B4DNN5 (cDNA FLJ51007, highly similar to DnaJ homolog subfamily B member 6) in Homo sapiens

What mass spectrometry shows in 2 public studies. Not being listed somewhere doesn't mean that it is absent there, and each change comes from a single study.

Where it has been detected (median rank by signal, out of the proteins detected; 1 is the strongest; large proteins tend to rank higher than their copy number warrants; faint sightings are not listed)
MAST109 cells  no. 1700 of 8700 (1 study)
Mast97 cells  no. 1800 of 8700 (1 study)
KCNR cells  no. 1800 of 8700 (1 study)
SEM cells  no. 2500 of 8100 (1 study)